Bdh1 – D-beta-hydroxybutyrate dehydrogenase, mitochondrial, Rattus norvegicus

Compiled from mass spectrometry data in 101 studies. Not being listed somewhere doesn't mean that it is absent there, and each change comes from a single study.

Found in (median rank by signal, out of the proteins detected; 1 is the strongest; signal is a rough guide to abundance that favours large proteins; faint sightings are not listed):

primary hepatocytes  no. 51 of 2200 (1 study)
liver  no. 73 of 3000 (14 studies, middle half 55 to 120)
Sertoli cells  no. 260 of 4400 (1 study)
heart left ventricle  no. 290 of 3300 (5 studies, 220 to 560)
left ventricle  no. 390 of 5400 (1 study)
right ventricle  no. 350 of 3200 (2 studies, 310 to 400)
submandibular gland  no. 480 of 4700 (1 study)
liver microtissues  no. 210 of 880 (1 study)
cortical neurons  no. 430 of 3300 (2 studies, 290 to 560)
kidney tubules  no. 590 of 5900 (1 study)
heart  no. 360 of 2100 (14 studies, middle half 250 to 560)
atrial cardiomyocytes  no. 530 of 4400 (1 study)
colon  no. 410 of 1800 (1 study)
cerebral cortex  no. 600 of 3900 (1 study)
INS-1 cells  no. 750 of 5000 (1 study)
kidney  no. 710 of 4000 (6 studies, 540 to 1400)
medial prefrontal cortex  no. 760 of 4500 (1 study)
spermatocytes  no. 750 of 4300 (1 study)
RCS cells  no. 680 of 3400 (1 study)
brain  no. 660 of 3200 (9 studies, middle half 590 to 1200)
glomerulus  no. 960 of 6200 (1 study)
nucleus accumbens  no. 980 of 5900 (2 studies, 940 to 1000)
oligodendrocyte precursor cells  no. 850 of 3400 (1 study)
spermatids  no. 950 of 4200 (1 study)
INS-1E cells  no. 1200 of 6300 (2 studies, 1000 to 1300)
frontal cortex  no. 1100 of 5800 (2 studies, 800 to 1500)
hippocampus  no. 990 of 4200 (10 studies, middle half 650 to 1300)
ovary  no. 780 of 2400 (1 study)
INS-1 832/13 cells  no. 920 of 3200 (1 study)
prostate  no. 1000 of 3900 (1 study)
testis  no. 960 of 3000 (4 studies, 700 to 1600)
spinal cord  no. 1400 of 5500 (4 studies, 430 to 2300)
cardiomyocytes  no. 1200 of 3500 (4 studies, 460 to 1800)
bone marrow mesenchymal stromal cells  no. 1700 of 7300 (1 study)
right atrium  no. 1600 of 5700 (1 study)
thymus  no. 1300 of 3800 (1 study)
cerebellar white matter  no. 1500 of 4900 (1 study)
left atrium  no. 1600 of 5600 (1 study)
cultured neuronal cells  no. 1800 of 6300 (1 study)
spleen  no. 1200 of 2600 (1 study)
neocortex  no. 1300 of 3300 (1 study)
R28 cells  no. 1500 of 4200 (1 study)
cardiomyocyte-neuron co-culture  no. 1200 of 2500 (1 study)
cerebellum molecular layer  no. 1700 of 5100 (1 study)
medial amygdala  no. 1600 of 4500 (1 study)
trigeminal ganglion  no. 1700 of 4800 (1 study)
spinal dorsal horn  no. 1200 of 1700 (1 study)
visual cortex  no. 1300 of 1900 (1 study)
lateral septum  no. 1900 of 3800 (1 study)
PC12 cells  no. 1900 of 3600 (1 study)
heart ventricle  no. 1500 of 2100 (1 study)
neurointermediate lobe of pituitary  no. 4500 of 7800 (1 study)

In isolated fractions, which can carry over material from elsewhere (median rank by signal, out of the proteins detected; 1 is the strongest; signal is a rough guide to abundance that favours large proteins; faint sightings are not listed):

liver, microsomes  no. 12 of 5400 (1 study)
INS-1E cells, membranes  no. 350 of 9300 (1 study)
right ventricle, mitochondria  no. 180 of 2500 (1 study)
hippocampus, synaptoneurosomes  no. 360 of 3800 (1 study)
cultured neurons, membranes  no. 290 of 2300 (1 study)
heart, mitochondria  no. 190 of 790 (1 study)
kidney, mitochondria  no. 190 of 810 (1 study)
hippocampus, synaptosomes  no. 420 of 2100 (1 study)
prefrontal cortex, synaptosomes  no. 440 of 1800 (1 study)
cardiomyocytes, membranes and myofilaments  no. 420 of 1500 (1 study)
frontal cortex, synaptosomes  no. 980 of 6700 (1 study)
INS-1E cells, nucleus  no. 1900 of 9300 (1 study)

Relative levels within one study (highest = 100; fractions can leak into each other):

left ventricle 100, right ventricle 95, right atrium 12, left atrium 10
liver 100, heart 17, brain 11, kidney 7, down to lung 1
kidney 100, testis 35, lung 5
liver 100, brain 10, testis 6, kidney 6
fractions of INS-1E cells: membranes 100, whole 31, nucleus 16

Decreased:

ZSF1 obese (HFpEF) vs ZSF1 lean — heart tissue of about 20-week-old ZSF1 rats fed a Purina diet — 2-fold (n=3)

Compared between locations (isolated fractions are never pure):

brain vs liver — Rattus norvegicus — 8.8-fold lower (n=3)
defect callus with scaffold vs contralateral bone, diabetic rats, 21 days — femoral bone tissue of rats — 1.3-fold lower (n=4)
membrane fraction vs total lysate — Rattus norvegicus INS-1E cells — 2.6-fold higher (n=3)
nucleus vs total lysate — Rattus norvegicus INS-1E cells — 1.9-fold lower (n=3)
kidney vs lung — Rattus norvegicus — 23-fold higher (n=8, technical repeats)
kidney vs liver — Rattus norvegicus — 16-fold lower (n=3)
tubules vs glomeruli, after ex vivo perifusion — Rattus norvegicus — 2.5-fold higher (n=3)
left atrium vs left ventricle — heart tissue of rats — 9.6-fold lower (n=3)
liver vs brain — Rattus norvegicus — 8.3-fold higher (n=8, technical repeats)
lung vs kidney — Rattus norvegicus — 20-fold lower (n=4)
skeletal muscle vs liver, both fresh frozen — Rattus norvegicus — 27-fold lower (n=4)
right atrium vs right ventricle — heart tissue of rats — 7.8-fold lower (n=3)
skeletal muscle vs heart — Rattus norvegicus — 39-fold lower (n=8, technical repeats)
testis vs liver, both fresh frozen — Rattus norvegicus — 14-fold lower (n=4)
testis vs kidney — Rattus norvegicus — 2.8-fold lower (n=4)
testis vs liver — Rattus norvegicus — 15-fold lower (n=3)